Title: Csrp2 (Cysteine and glycine-rich protein 2), Rattus norvegicus

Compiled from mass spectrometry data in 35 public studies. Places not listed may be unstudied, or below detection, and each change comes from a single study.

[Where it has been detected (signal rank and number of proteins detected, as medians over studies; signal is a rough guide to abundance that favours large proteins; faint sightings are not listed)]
• bone marrow mesenchymal stromal cells — no. 260 of 7300 (1 study)
• ependymal cells — no. 150 of 1100 (1 study)
• glomerulus — no. 590 of 6200 (1 study)
• kidney tubules — no. 710 of 5900 (1 study)
• heart primordium — no. 840 of 7200 (1 study)
• primitive heart tube — no. 920 of 7100 (1 study)
• INS-1E cells — no. 1300 of 6300 (2 studies, 1100 to 1400)
• kidney — no. 1200 of 4000 (6 studies, 970 to 3500)
• thymus — no. 1200 of 3800 (1 study)
• cardiomyocytes — no. 1500 of 4700 (2 studies, 1300 to 1700)
• INS-1 cells — no. 1600 of 5000 (1 study)
• cardiomyocyte-neuron co-culture — no. 1100 of 2500 (1 study)
• INS-1 832/13 cells — no. 1600 of 3200 (1 study)
• Sertoli cells — no. 1900 of 4400 (1 study)
• R28 cells — no. 1900 of 4200 (1 study)
• RCS cells — no. 1700 of 3400 (1 study)
• ovary — no. 1500 of 2400 (1 study)
• lateral septum — no. 2400 of 3800 (1 study)
• heart — no. 2700 of 4500 (6 studies, 1200 to 3500)
• testis — no. 3400 of 5600 (1 study)
• neurointermediate lobe of pituitary — no. 4600 of 7400 (2 studies, 4500 to 4800)

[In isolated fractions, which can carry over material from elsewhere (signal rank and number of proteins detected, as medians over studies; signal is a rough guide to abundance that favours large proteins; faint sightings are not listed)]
• L6 myoblasts, membranes — no. 1200 of 6200 (1 study)
• INS-1E cells, cytoplasm — no. 1700 of 6800 (1 study)
• INS-1E cells, nucleus — no. 2200 of 9300 (1 study)
• INS-1E cells, membranes — no. 2200 of 9300 (1 study)

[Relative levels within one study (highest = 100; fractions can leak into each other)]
• kidney 100, testis 18, skeletal muscle 16, lung 10
• fractions of INS-1E cells: whole 100, cytoplasm 94, nucleus 63, membranes 48

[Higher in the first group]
• hearts of young Sprague-Dawley rats, males and females pooled; doxorubicin vs saline: 1.5x (n=6)
• hippocampus of 8.5-month-old male rats; NHE6 knockout vs wild type: 1.5x (n=7)
• neonatal rat ventricular myocytes in culture; Tbx18 transduction vs GFP transduction: 1.8x (n=5)

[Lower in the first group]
• rat INS-1E insulinoma cells; thapsigargin 200 nM (16 h) vs untreated: 1.5x (n=2)
• rat INS-1E insulinoma cells; thapsigargin 200 nM (24 h) vs untreated: 1.6x (n=2)
• rat INS-1E insulinoma cells; palmitate 0.4 mM (24 h) vs untreated: 1.4x (n=2)
• membrane-enriched fraction of rat L6 myoblast cell line differentiated into myotubes; 7-day myotubes vs undifferentiated myoblasts: 1.7x (n=3)

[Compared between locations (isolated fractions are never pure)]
• femoral bone tissue of rats; defect callus with scaffold vs contralateral bone, non-diabetic rats, 21 days: 2.5x higher (n=4)
• femoral bone tissue of rats; defect callus with scaffold vs contralateral bone, diabetic rats, 21 days: 2.4x higher (n=4)
• Rattus norvegicus INS-1E cells; membrane fraction vs total lysate: 2.3x lower (n=3)
• Rattus norvegicus INS-1E cells; nucleus vs total lysate: 1.7x lower (n=3)
• Rattus norvegicus; kidney vs lung: 10x higher (n=8, technical repeats)
• Rattus norvegicus; lung vs kidney: 11x lower (n=4)
• Rattus norvegicus; leg muscle vs kidney: 5.1x lower (n=4)
• Rattus norvegicus; testis vs kidney: 5.4x lower (n=4)